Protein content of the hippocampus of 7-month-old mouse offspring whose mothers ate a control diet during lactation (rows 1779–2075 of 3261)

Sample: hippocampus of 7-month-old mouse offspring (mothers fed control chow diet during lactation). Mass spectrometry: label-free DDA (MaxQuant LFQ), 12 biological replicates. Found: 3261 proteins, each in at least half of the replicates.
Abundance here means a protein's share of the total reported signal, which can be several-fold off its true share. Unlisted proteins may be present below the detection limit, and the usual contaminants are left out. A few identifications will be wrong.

Chp1 [P61022] — 69 ppm
Rbp1 [Q00915] — 69 ppm
Clybl [Q8R4N0] — 68 ppm
Capns1 [O88456] — 68 ppm
Ttc7b [E9Q6P5] — 68 ppm
Alad [P10518] — 68 ppm
Iqgap2 [Q3UQ44] — 68 ppm
Dcps [Q9DAR7] — 68 ppm
Wasf3 [Q8VHI6] — 68 ppm
G6pdx [Q00612] — 68 ppm
Asah1 [Q9WV54] — 68 ppm
Elmod1 [Q3V1U8] — 68 ppm
Gnai3 [Q9DC51] — 68 ppm
Vta1 [Q9CR26] — 68 ppm
Txnrd2 [Q9JLT4] — 68 ppm
Trim3 [Q9R1R2] — 68 ppm
Usp22 [Q5DU02] — 68 ppm, found in 6 of 12
Ca4 [Q64444] — 68 ppm
Cpsf6 [Q6NVF9] — 68 ppm, found in 10 of 12
Pcyt2 [Q922E4] — 68 ppm
Cbr4 [Q91VT4] — 68 ppm
Sipa1l1 [Q8C0T5] — 68 ppm
Dlgap2 [Q8BJ42] — 68 ppm
Fah [P35505] — 68 ppm
Cacna1e [Q61290] — 68 ppm
Dhrs4 [Q99LB2] — 67 ppm
Abhd6 [Q8R2Y0] — 67 ppm
Tmx3 [Q8BXZ1] — 67 ppm
Tmem33 [Q9CR67] — 67 ppm
Rbx1 [P62878] — 67 ppm, found in 10 of 12
Fntb [Q8K2I1] — 67 ppm, found in 9 of 12
Iba57 [Q8CAK1] — 67 ppm
Dync1i2 [O88487] — 67 ppm
Prpsap1 [Q9D0M1] — 67 ppm
Faf2 [Q3TDN2] — 67 ppm
Calu [O35887] — 67 ppm
Arhgap44 [Q5SSM3] — 67 ppm
Acox1 [Q9R0H0] — 67 ppm
Rps23 [P62267] — 67 ppm, found in 6 of 12
Ephx1 [Q9D379] — 67 ppm
Ahnak [E9Q616] — 67 ppm
Endod1 [Q8C522] — 67 ppm
Cnpy2 [Q9QXT0] — 66 ppm, found in 11 of 12
Snx3 [O70492] — 66 ppm
Rapgef4 [Q9EQZ6] — 66 ppm
Trap1 [Q9CQN1] — 66 ppm
Pdia4 [P08003] — 66 ppm
Eif1 [P48024] — 66 ppm, found in 10 of 12
Lypla1 [P97823] — 66 ppm
Rgs7bp [Q8BQP9] — 66 ppm, found in 11 of 12
Gabra1 [P62812] — 66 ppm
Syn3 [Q8JZP2] — 66 ppm
Uba2 [Q9Z1F9] — 66 ppm
Snx2 [Q9CWK8] — 65 ppm
Dgkh [D3YXJ0] — 65 ppm
Smap2 [Q7TN29] — 65 ppm
Mccc1 [Q99MR8] — 65 ppm
Grm2 [Q14BI2] — 65 ppm
Dgkz [Q80UP3] — 65 ppm
Rangap1 [P46061] — 65 ppm
Gnpda1 [O88958] — 65 ppm
Grcc10 [O35127] — 65 ppm
Phpt1 [Q9DAK9] — 65 ppm
Synrg [Q5SV85] — 65 ppm
Glrx5 [Q80Y14] — 65 ppm, found in 9 of 12
Vps53 [Q8CCB4] — 65 ppm
Nit1 [Q8VDK1] — 65 ppm
Tnks1bp1 [P58871] — 65 ppm
Dnaja3 [Q99M87] — 65 ppm
Nedd4l [Q8CFI0] — 65 ppm
Acadsb [Q9DBL1] — 65 ppm
Ndufaf2 [Q59J78] — 65 ppm
Itgav [P43406] — 65 ppm
Trim9 [Q8C7M3] — 65 ppm
Ktn1 [A0A087WQD0] — 65 ppm
Tamm41 [Q3TUH1] — 65 ppm
Mat2b [Q99LB6] — 65 ppm
Tom1 [O88746] — 65 ppm
Adam10 [O35598] — 65 ppm
Braf [P28028] — 64 ppm
Prkag2 [Q91WG5] — 64 ppm
Map7d1 [A2AJI0] — 64 ppm
Epn2 [Q8CHU3] — 64 ppm
Psmd9 [Q9CR00] — 64 ppm
H1-1 [P43275] — 64 ppm
Cntn2 [Q61330] — 64 ppm
Pitpnm2 [Q6ZPQ6] — 64 ppm
Cdv3 [Q4VAA2] — 64 ppm
Apex1 [P28352] — 64 ppm
Plch2 [A2AP18] — 64 ppm
Mars1 [Q68FL6] — 64 ppm
Vps13c [Q8BX70] — 64 ppm
Serpina3k/Serpina3m [P07759] — 64 ppm, found in 11 of 12
Trappc6b [Q9D289] — 64 ppm
Kcnj10 [Q9JM63] — 64 ppm
Carmil2 [Q3V3V9] — 64 ppm
Mmut [P16332] — 64 ppm
Asphd2 [Q80VP9] — 64 ppm
Psme1 [P97371] — 64 ppm
Trmt112 [Q9DCG9] — 64 ppm
Pakap [O54931] — 64 ppm, found in 11 of 12
Atad3a [Q925I1] — 63 ppm
Gabrg2 [P22723] — 63 ppm
Nampt [Q99KQ4] — 63 ppm
Psme2 [P97372] — 63 ppm
Uggt1 [Q6P5E4] — 63 ppm
Crkl [P47941] — 63 ppm
Rbm8a [Q9CWZ3] — 63 ppm
Sez6l2 [Q4V9Z5] — 63 ppm
Rap1gap2 [Q5SVL6] — 63 ppm, found in 11 of 12
Ubap2l [Q80X50] — 63 ppm
Hcn1 [O88704] — 63 ppm
Clint1 [Q99KN9] — 63 ppm
Chmp5 [Q9D7S9] — 63 ppm, found in 11 of 12
Smarcd1 [Q61466] — 63 ppm, found in 11 of 12
Xpo7 [Q9EPK7] — 63 ppm
Elavl2 [Q60899] — 62 ppm
Mthfd1l [Q3V3R1] — 62 ppm
Pithd1 [Q8BWR2] — 62 ppm
Diras1 [Q91Z61] — 62 ppm
S100a1 [P56565] — 62 ppm
Clvs1 [Q9D4C9] — 62 ppm
Fxr2 [Q9WVR4] — 62 ppm
Plcxd3 [Q8BLJ3] — 62 ppm
Ube2h [P62257] — 62 ppm, found in 10 of 12
Macrod1 [Q922B1] — 62 ppm, found in 6 of 12
Eea1 [Q8BL66] — 62 ppm
Arsb [P50429] — 62 ppm
Armc6 [Q8BNU0] — 61 ppm
Armc10 [Q9D0L7] — 61 ppm, found in 11 of 12
Csde1 [Q91W50] — 61 ppm
Sgtb [Q8VD33] — 61 ppm, found in 11 of 12
Nit2 [Q9JHW2] — 61 ppm
Fyn [P39688] — 61 ppm
Tiprl [Q8BH58] — 61 ppm
Sacm1l [Q9EP69] — 61 ppm
Acyp2 [P56375] — 61 ppm, found in 11 of 12
Ptk2 [P34152] — 61 ppm
Cend1 [Q9JKC6] — 61 ppm, found in 8 of 12
Nos1 [Q9Z0J4] — 61 ppm
Lars1 [Q8BMJ2] — 61 ppm
Eif3b [Q8JZQ9] — 61 ppm
Myo6 [Q64331] — 61 ppm
Ssb [P32067] — 61 ppm
Osbp [Q3B7Z2] — 61 ppm
Rasgrf1 [P27671] — 61 ppm
Macrod2 [Q3UYG8] — 60 ppm
Pak2 [Q8CIN4] — 60 ppm
Abcd3 [P55096] — 60 ppm
Ccdc177 [Q3UHB8] — 60 ppm
Pgm3 [Q9CYR6] — 60 ppm
Lamb2 [Q61292] — 60 ppm
Rnf14 [Q9JI90] — 60 ppm
Dtna [Q9D2N4] — 60 ppm
Eftud2 [O08810] — 60 ppm
Grpel1 [Q99LP6] — 60 ppm
Llgl1 [Q80Y17] — 60 ppm
Pitpnm1 [O35954] — 60 ppm
Dlgap4 [B1AZP2] — 60 ppm
Rmdn3 [Q3UJU9] — 60 ppm
Rabgap1 [A2AWA9] — 60 ppm
Tomm34 [Q9CYG7] — 60 ppm
Mccc2 [Q3ULD5] — 60 ppm
Agpat3 [Q9D517] — 60 ppm, found in 10 of 12
Gabarapl1/Gabarap [Q8R3R8] — 60 ppm
Rab3gap2 [Q8BMG7] — 60 ppm
Arhgap39 [P59281] — 60 ppm
Chmp6 [P0C0A3] — 60 ppm, found in 11 of 12
Acsl1 [P41216] — 59 ppm
Kras [P32883] — 59 ppm
Exoc4 [O35382] — 59 ppm
Hint3 [Q9CPS6] — 59 ppm
Rab8b [P61028] — 59 ppm, found in 9 of 12
Vps26a [P40336] — 59 ppm
Rab3gap1 [Q80UJ7] — 59 ppm
Comtd1 [Q8BIG7] — 59 ppm
Rimoc1 [Q8BR90] — 59 ppm
Pepd [Q11136] — 59 ppm
Hdac2 [P70288] — 59 ppm
Nectin1 [Q9JKF6] — 59 ppm
Copb2 [O55029] — 59 ppm
Vps51 [Q3UVL4] — 59 ppm
Arl15 [Q8BGR6] — 59 ppm
Sorbs1 [Q62417] — 59 ppm
Coq3 [Q8BMS4] — 58 ppm, found in 11 of 12
Rps21 [Q9CQR2] — 58 ppm
Acsl3 [Q9CZW4] — 58 ppm
Ctnnd1 [P30999] — 58 ppm
Slc25a25 [A2ASZ8] — 58 ppm
Tmx1 [Q8VBT0] — 58 ppm, found in 11 of 12
Thrap3 [Q569Z6] — 58 ppm
Adsl [P54822] — 58 ppm
Lamc1 [P02468] — 58 ppm
Prkar1b [P12849] — 58 ppm
Dpp10 [Q6NXK7] — 58 ppm
Ppp2r5a [Q6PD03] — 58 ppm
Grm7 [Q68ED2] — 58 ppm
Dcaf7 [P61963] — 58 ppm, found in 10 of 12
Kctd4 [Q9D7X1] — 58 ppm
Strn3 [Q9ERG2] — 58 ppm
Gmppb [Q8BTZ7] — 58 ppm
Gdpd1 [Q9CRY7] — 58 ppm, found in 11 of 12
U2af1/U2af1l4 [Q9D883] — 58 ppm
Map3k7 [Q62073] — 58 ppm, found in 7 of 12
Snta1 [Q61234] — 58 ppm
Emd [O08579] — 58 ppm, found in 9 of 12
Tln1 [P26039] — 58 ppm
Fam98b [Q80VD1] — 57 ppm
Praf2 [Q9JIG8] — 57 ppm, found in 7 of 12
Dbt [P53395] — 57 ppm
Sae1 [Q9R1T2] — 57 ppm
Hnrnph3 [D3YWT1] — 57 ppm
Ciapin1 [Q8WTY4] — 57 ppm
Sord [Q64442] — 57 ppm
Nlgn1 [Q99K10] — 57 ppm
Cmpk2 [Q3U5Q7] — 57 ppm
Clstn1 [Q9EPL2] — 57 ppm, found in 11 of 12
Cnr1 [P47746] — 57 ppm
Mtdh [Q80WJ7] — 57 ppm
Vat1l [Q80TB8] — 57 ppm
Srrm2 [Q8BTI8] — 57 ppm
Cyp46a1 [Q9WVK8] — 57 ppm
Eif6 [O55135] — 57 ppm, found in 11 of 12
Dlgap3 [Q6PFD5] — 57 ppm
Nop58 [Q6DFW4] — 57 ppm
Fbxo41 [Q6NS60] — 57 ppm
Ppp1r11 [Q8K1L5] — 57 ppm
Tmx4 [Q8C0L0] — 57 ppm
Fn3k [Q9ER35] — 56 ppm
Lsm3 [P62311] — 56 ppm
Wfs1 [P56695] — 56 ppm
Exoc2 [Q9D4H1] — 56 ppm
Ide [Q9JHR7] — 56 ppm
Nisch [Q80TM9] — 56 ppm
Puf60 [Q3UEB3] — 56 ppm, found in 11 of 12
Gart [Q64737] — 56 ppm
Entpd2 [O55026] — 56 ppm, found in 11 of 12
Pdcd10 [Q8VE70] — 56 ppm, found in 11 of 12
Arhgef9 [Q3UTH8] — 56 ppm
Ruvbl2 [Q9WTM5] — 55 ppm
Ruvbl1 [P60122] — 55 ppm
Vps28 [Q9D1C8] — 55 ppm
Smpd3 [Q9JJY3] — 55 ppm
Ggct [Q9D7X8] — 55 ppm
Pde6d [O55057] — 55 ppm
Anp32e [P97822] — 55 ppm
Eif2s2 [Q99L45] — 55 ppm
Acap2 [Q6ZQK5] — 55 ppm
Eif1ax [Q8BMJ3] — 55 ppm, found in 11 of 12
Slc27a4 [Q91VE0] — 55 ppm
Hspg2 [Q05793] — 55 ppm
Dgke [Q9R1C6] — 55 ppm
Sipa1l3 [G3X9J0] — 55 ppm
Gcdh [Q60759] — 55 ppm
Gyg1 [Q9R062] — 55 ppm
Atg5 [Q99J83] — 55 ppm, found in 11 of 12
Exoc1 [Q8R3S6] — 55 ppm
Cbx5 [Q61686] — 55 ppm, found in 11 of 12
Qki [Q9QYS9] — 55 ppm
Nwd2 [Q6P5U7] — 54 ppm
Gak [Q99KY4] — 54 ppm
Slk [O54988] — 54 ppm, found in 10 of 12
Prex2 [Q3LAC4] — 54 ppm, found in 7 of 12
Habp4 [Q9JKS5] — 54 ppm, found in 10 of 12
Mpp1 [P70290] — 54 ppm
Map1s [Q8C052] — 54 ppm
Pmpca [Q9DC61] — 54 ppm
Q91V76 – Ester hydrolase C11orf54 homolog — 54 ppm
Pgbd5 [D3YZI9] — 54 ppm, found in 11 of 12
Lnpk [Q7TQ95] — 54 ppm
Chm [Q9QXG2] — 54 ppm
Rbm39 [Q8VH51] — 54 ppm
Srp54 [P14576] — 54 ppm, found in 9 of 12
Tmem132b [F7BAB2] — 54 ppm
Asap1 [Q9QWY8] — 54 ppm
Prodh [Q9WU79] — 54 ppm
Ajm1 [A2AJA9] — 54 ppm
Stk39 [Q9Z1W9] — 54 ppm
Bcr [Q6PAJ1] — 54 ppm
Kcna2 [P63141] — 54 ppm
Dgki [D3YWQ0] — 54 ppm
Ppp6r2 [Q8R3Q2] — 54 ppm
Marcksl1 [P28667] — 54 ppm, found in 9 of 12
Gstk1 [Q9DCM2] — 54 ppm
Kpna6 [O35345] — 54 ppm
Cacna1a [P97445] — 53 ppm
Fsd1 [Q7TPM6] — 53 ppm
Dock9 [Q8BIK4] — 53 ppm
Cnbp [P53996] — 53 ppm, found in 11 of 12
Cavin1 [O54724] — 53 ppm, found in 10 of 12
Padi2 [Q08642] — 53 ppm
Abhd11 [Q8K4F5] — 53 ppm, found in 11 of 12
Vcpip1 [Q8CDG3] — 53 ppm
Tomm40 [Q9QYA2] — 53 ppm
Ranbp2 [Q9ERU9] — 53 ppm
Suclg2 [Q9Z2I8] — 53 ppm
Kifbp [Q6ZPU9] — 53 ppm